# MAP7D1 (MAP7 domain containing 1), Chlorocebus sabaeus

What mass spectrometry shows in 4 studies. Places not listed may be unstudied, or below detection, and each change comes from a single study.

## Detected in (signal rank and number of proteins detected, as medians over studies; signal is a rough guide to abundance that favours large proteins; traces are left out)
* COS-7 cells — rank 1200 of 7900 (1 study)
* Vero E6 cells — rank 2200 of 5100 (2 studies, 1100 to 3300)
* Vero E6 cells (Chlorocebus sabaeus with Severe acute respiratory syndrome coronavirus 2) — rank 2800 of 4400 (3 studies, 1100 to 3500)